**Plasma metabolites of mdx versus wild-type mice after scruff stress (Mus musculus)**

The dystrophin-deficient mdx mouse models Duchenne muscular dystrophy and responds abnormally strongly to mild physical stress. Adult males of both genotypes were scruffed by hand for 30 seconds and killed 30 minutes later. EDTA plasma was taken by cardiac puncture and measured with a targeted negative-mode LC-MS panel.

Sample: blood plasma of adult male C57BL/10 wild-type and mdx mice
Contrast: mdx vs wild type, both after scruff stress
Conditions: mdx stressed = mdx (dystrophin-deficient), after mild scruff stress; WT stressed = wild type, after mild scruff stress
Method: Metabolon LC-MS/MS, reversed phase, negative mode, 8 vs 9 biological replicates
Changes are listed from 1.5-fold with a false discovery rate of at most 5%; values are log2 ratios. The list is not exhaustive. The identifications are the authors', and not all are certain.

Of 26 compounds compared, 13 were higher and none lower in “mdx stressed” than in “WT stressed”.

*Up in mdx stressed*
{"compound": "Anserine", "log2 ratio": "+4.7"}
{"compound": "Inosine", "log2 ratio": "+2.1"}
{"compound": "3-Methylhistidine", "log2 ratio": "+1.4"}
{"compound": "Linoleoyl ethanolamide", "log2 ratio": "+1.2"}
{"compound": "4-Methyl-2-oxopentanoic acid", "log2 ratio": "+1.1"}
{"compound": "3-Methyl-2-oxopentanoic acid", "log2 ratio": "+1.1"}
{"compound": "12,13-DiHOME", "log2 ratio": "+1.1"}
{"compound": "4-Pyridoxic acid", "log2 ratio": "+1.0"}
{"compound": "2-Hydroxyisocaproic acid", "log2 ratio": "+1.0"}
{"compound": "Oleoyl ethanolamide", "log2 ratio": "+0.8"}
{"compound": "2-Hydroxy-3-methylvaleric acid", "log2 ratio": "+0.8"}
{"compound": "N-Oleoyltaurine", "log2 ratio": "+0.7"}
{"compound": "2-Hydroxyisovaleric acid", "log2 ratio": "+0.6"}

Anserine and 3-methylhistidine, both of which come mainly from skeletal muscle, rise most, together with inosine. The oxo acids formed when leucine and isoleucine are broken down, and the hydroxy acids derived from leucine, isoleucine and valine, are also higher. So are the ethanolamides of linoleic and oleic acid, which are lipid signals related to endocannabinoids, and 12,13-DiHOME.